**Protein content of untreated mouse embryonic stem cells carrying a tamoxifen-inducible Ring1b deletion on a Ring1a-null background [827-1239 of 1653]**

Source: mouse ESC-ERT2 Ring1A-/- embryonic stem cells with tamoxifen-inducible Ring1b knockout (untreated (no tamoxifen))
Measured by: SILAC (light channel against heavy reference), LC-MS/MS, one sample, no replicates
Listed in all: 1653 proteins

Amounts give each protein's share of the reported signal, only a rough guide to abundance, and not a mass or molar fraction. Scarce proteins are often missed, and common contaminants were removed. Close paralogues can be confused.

| gene | abundance (ppm) |
| --- | --- |
| Armc8 | 88 |
| Otub1 | 88 |
| Mpdu1 | 87 |
| Fkbp1a | 87 |
| Drap1 | 87 |
| Copg1 | 87 |
| Lsm12 | 86 |
| Exosc7 | 86 |
| U2surp | 86 |
| Timm50 | 86 |
| Itpa | 85 |
| Sympk | 85 |
| Prpsap1 | 85 |
| Ubap2l | 85 |
| Dhodh | 85 |
| Pfdn2 | 84 |
| Prpf38a | 84 |
| Nit1 | 84 |
| Rrp9 | 83 |
| Plekha7 | 83 |
| Rsu1 | 82 |
| Copg2 | 82 |
| Uchl3/Uchl4 | 82 |
| Hint1 | 82 |
| Csnk2a1 | 82 |
| Lrrc59 | 82 |
| Mat2a | 81 |
| Rbpms2 | 80 |
| Suclg1 | 80 |
| Ddx46 | 80 |
| Yars1 | 80 |
| Epb41l2 | 80 |
| Plaa | 79 |
| Atp5pd | 79 |
| Ywhah | 79 |
| Sptbn1 | 79 |
| Krt18 | 78 |
| Prdx3 | 77 |
| Anxa11 | 77 |
| Map2k1 | 77 |
| Ccar1 | 76 |
| Eif2s2 | 76 |
| Larp1 | 76 |
| Actr2 | 76 |
| Ddx24 | 75 |
| Dnmt3b | 75 |
| Nsf | 75 |
| Upf1 | 75 |
| Prim2 | 75 |
| Txndc17 | 74 |
| Gps1 | 74 |
| Hdgfl2 | 74 |
| Eif5 | 73 |
| Srsf7 | 73 |
| Galk1 | 72 |
| Aifm1 | 72 |
| Anxa2 | 72 |
| Rtcb | 71 |
| Xrcc6 | 71 |
| Cnot1 | 71 |
| Anp32b | 71 |
| Chordc1 | 71 |
| Ap1b1 | 71 |
| Fkbp9 | 71 |
| Nub1 | 70 |
| Npm3 | 70 |
| Scpep1 | 70 |
| Snrpa | 70 |
| Rab7a | 70 |
| Dek | 69 |
| Polr2a | 69 |
| Sucla2 | 69 |
| Ppp4c | 68 |
| Cox4i1 | 68 |
| Atp6v1h | 68 |
| St13 | 68 |
| Ctc1 | 67 |
| Rad23b | 67 |
| Pwp2 | 67 |
| Raly | 67 |
| Acot13 | 67 |
| Idh3g | 66 |
| Tmsb10/Tmsb4x | 66 |
| Ddt | 66 |
| Rpl19 | 65 |
| Lamb1 | 65 |
| Pdia4 | 65 |
| Ehd1 | 65 |
| Ppp2r2a/Ppp2r2d | 65 |
| Psmc2 | 65 |
| Fanci | 65 |
| Pgm1 | 64 |
| Dhrs4 | 64 |
| Nup188 | 64 |
| Arl1 | 64 |
| Nifk | 64 |
| Gstp1/Gstp2 | 64 |
| Trim71 | 63 |
| Myef2 | 63 |
| Prpf6 | 63 |
| Samhd1 | 63 |
| Glg1 | 63 |
| Uhrf1 | 63 |
| Pbdc1 | 62 |
| Adrm1 | 62 |
| Birc6 | 62 |
| Atp5me | 62 |
| Nlrp4f | 62 |
| Dbi | 61 |
| Rbfox3/Rbfox2/Rbfox1 | 61 |
| Smarcad1 | 61 |
| Gldc | 61 |
| Rpl35 | 61 |
| Ptcd3 | 60 |
| Capza2 | 60 |
| Ddx42 | 60 |
| Dock6 | 60 |
| Larp4 | 60 |
| Lman2 | 60 |
| Cpt1a | 59 |
| Cluh | 59 |
| Abcf1 | 59 |
| Myh10 | 59 |
| Anxa6 | 59 |
| Ptrh2 | 59 |
| Srsf5 | 58 |
| Erh | 58 |
| Csde1 | 58 |
| Smarcb1 | 58 |
| Smc4 | 57 |
| Ppp1cb | 57 |
| Hsd17b11 | 57 |
| Rbm7 | 57 |
| Setd3 | 56 |
| Rnh1 | 56 |
| Cirbp | 56 |
| Nup62 | 56 |
| Lmna | 55 |
| Nomo1 | 55 |
| Cdk2ap1/Cdk2ap2 | 55 |
| Tbc1d15 | 55 |
| Aatf | 54 |
| Tra2a | 54 |
| Cnbp | 54 |
| Ireb2 | 54 |
| Nfyc | 54 |
| Wdr18 | 54 |
| Lgals1 | 54 |
| Pecr | 53 |
| Snx5 | 53 |
| Polr1b | 53 |
| Isoc2a | 53 |
| Plod3 | 53 |
| Cdh1 | 52 |
| Usp9x | 52 |
| Rpl37a | 52 |
| Tomm22 | 52 |
| Tsfm | 52 |
| Ppan | 51 |
| Ints2 | 51 |
| Srrt | 51 |
| Plcb3 | 51 |
| Parp2 | 51 |
| Khsrp | 51 |
| Naa50 | 50 |
| Tmed9 | 50 |
| Atl2 | 50 |
| Dazap1 | 50 |
| Celf1 | 50 |
| Fkbp5 | 50 |
| Sar1a | 49 |
| Ddx19a | 49 |
| Macf1 | 49 |
| Grpel1 | 49 |
| Lamp2 | 49 |
| Cyrib | 48 |
| Rab18 | 48 |
| Krt8 | 48 |
| Cops4 | 48 |
| Rpp30 | 48 |
| Bax | 48 |
| Cyfip1 | 48 |
| Ctnnd1 | 48 |
| Ptgr1 | 47 |
| Anapc7 | 47 |
| Gsr | 47 |
| Dr1 | 47 |
| Rpl36 | 46 |
| Saal1 | 46 |
| Grhpr | 46 |
| Capza1 | 45 |
| Efl1 | 45 |
| Slc25a20 | 45 |
| Rrbp1 | 45 |
| Xrcc1 | 45 |
| Hnrnpdl | 45 |
| Lman1 | 45 |
| Tubb6 | 45 |
| Pitrm1 | 44 |
| Eed | 44 |
| Tcof1 | 44 |
| Txnl1 | 44 |
| Drg1 | 44 |
| Cops3 | 44 |
| Ppig | 44 |
| Cd81 | 44 |
| Naa10/Naa11 | 44 |
| Vps25 | 44 |
| Sh3gl1 | 44 |
| Dnajb11 | 44 |
| Rab5c | 44 |
| Snrnp40 | 43 |
| Arf6 | 43 |
| Ero1a | 43 |
| G6pdx | 43 |
| Lamc1 | 43 |
| Pds5a | 42 |
| Plin3 | 42 |
| Cbr1 | 42 |
| Ing5 | 42 |
| Vbp1 | 41 |
| Anxa7 | 41 |
| Raver1 | 41 |
| Psmc6 | 41 |
| Farsb | 41 |
| Eif3j1/Eif3j2 | 41 |
| Rbm8a | 40 |
| Mycbp | 40 |
| Slc4a7 | 40 |
| Supt5h | 40 |
| Stag1 | 40 |
| Elac2 | 40 |
| Eif2d | 40 |
| Cyb5r1 | 40 |
| Sgta | 40 |
| Afg3l2 | 40 |
| Lama1 | 40 |
| Nup98 | 39 |
| Cpne1 | 39 |
| Elavl1 | 39 |
| Tex10 | 39 |
| Mad2l1 | 39 |
| Tsr1 | 39 |
| Fau | 39 |
| Ndufs6 | 39 |
| Sumo2 | 39 |
| Uso1 | 38 |
| Capns1 | 38 |
| Aspscr1 | 38 |
| Ncaph | 38 |
| Ddx27 | 38 |
| Rpl34 | 38 |
| Akr1a1 | 38 |
| Irf2bpl | 37 |
| Thumpd3 | 37 |
| Fkbp3 | 37 |
| Casp3 | 37 |
| Rab10 | 37 |
| Rsl24d1 | 37 |
| Tomm5 | 37 |
| Tjp2 | 37 |
| Nup35 | 37 |
| Cstb | 37 |
| Atp5mk | 37 |
| Ndufa5 | 36 |
| Peg10 | 36 |
| Rrm2 | 36 |
| Zc3h15 | 36 |
| Arid1a | 36 |
| Mrpl21 | 36 |
| Rap1gds1 | 35 |
| Nif3l1 | 35 |
| Ktn1 | 35 |
| Llgl2 | 35 |
| Ube4b | 35 |
| Eif2a | 35 |
| Plod1 | 35 |
| Cyb5b | 35 |
| Timm13 | 35 |
| Atp2b1 | 35 |
| Mtx1 | 35 |
| Rdx | 34 |
| Fbxo22 | 34 |
| Gnai3 | 34 |
| Dnajc7 | 34 |
| Nutf2 | 34 |
| Rab6a/Rab6b | 34 |
| Dpm1 | 34 |
| Psmd4 | 34 |
| Rab11b/Rab11a | 34 |
| Ddx51 | 34 |
| Plrg1 | 34 |
| Rps27 | 34 |
| Xrn2 | 34 |
| Reps1 | 33 |
| Polr1c | 33 |
| Ubqln4 | 33 |
| Myh14 | 33 |
| Smim11 | 33 |
| Pdlim1 | 33 |
| Smc1a | 33 |
| Sec22b | 32 |
| Itga5 | 32 |
| Exosc4 | 32 |
| Suz12 | 32 |
| Alpl | 32 |
| Uqcrfs1 | 32 |
| Wdr82 | 32 |
| Vps29 | 32 |
| Prkcsh | 32 |
| Scp2 | 32 |
| H1-1 | 32 |
| Znf207 | 32 |
| Itga6 | 32 |
| Mmut | 32 |
| Heatr3 | 32 |
| Arid2 | 32 |
| Nucb1 | 31 |
| Lig3 | 31 |
| Gtpbp4 | 31 |
| Pdcd10 | 31 |
| Dnm2 | 31 |
| Mrpl44 | 31 |
| Rbm25 | 31 |
| Dctn1 | 31 |
| Ttn | 31 |
| Acads | 31 |
| Sirt1 | 30 |
| Ssbp1 | 30 |
| Pdcd6ip | 30 |
| Calu | 30 |
| Rab2a/Rab2b | 30 |
| Lrpap1 | 30 |
| Stmn1 | 30 |
| Actr1b | 30 |
| Kpna6 | 30 |
| Nudcd2 | 30 |
| Acaa1a/Acaa1b | 30 |
| Pelo | 30 |
| Tmed10 | 29 |
| Enoph1 | 29 |
| Ap2s1 | 29 |
| Mfge8 | 29 |
| Nvl | 29 |
| Gnb2 | 29 |
| Ebna1bp2 | 29 |
| Tiprl | 29 |
| Csnk2b | 28 |
| Erp29 | 28 |
| Cat | 28 |
| Aldh9a1 | 28 |
| Mak16 | 28 |
| Tuba1c | 28 |
| Srp54 | 28 |
| Sf3a3 | 28 |
| Snrpb2 | 28 |
| Rfc5 | 28 |
| Prkci | 28 |
| Pdxdc1 | 27 |
| Vcl | 27 |
| Gfm1 | 27 |
| Ctcf | 27 |
| Ndufv1 | 27 |
| Ppic | 27 |
| Ung | 27 |
| Echs1 | 27 |
| Psme3 | 27 |
| Usp4 | 26 |
| Dynll1 | 26 |
| Ndufb10 | 26 |
| Psph | 26 |
| Acaca | 26 |
| Cycs | 26 |
| Sfxn1 | 26 |
| Hnrnpul2 | 26 |
| Nedd4l | 26 |
| Aimp1 | 26 |
| Septin9 | 26 |
| Dlst | 26 |
| Pls3/Lcp1 | 26 |
| Twf1 | 26 |
| Uqcrh | 26 |
| Ctps1 | 26 |
| Tmx3 | 26 |
| Cyc1 | 26 |
| Uba3 | 26 |
| Nudt5 | 25 |
| Ndufs2 | 25 |
| Clic4 | 25 |
| Mrpl20 | 25 |
| Srsf1 | 25 |
| Bccip | 25 |
| Sgpl1 | 25 |
| Trappc11 | 25 |
| Qdpr | 25 |
| Sparc | 25 |
| Gcat | 25 |
| Nubp2 | 25 |
| Tsc22d1 | 25 |
| Polr1d | 24 |
| Idi1 | 24 |
| Glyr1 | 24 |
| Eloc | 24 |
| Ndufs3 | 24 |
| Kif2c | 24 |
| Dnmt3l | 24 |
| Scrib | 24 |
| Metap1 | 24 |
| Septin7 | 24 |
| Etfb | 23 |
| Ide | 23 |
| Aurkb | 23 |
| Ttll12 | 23 |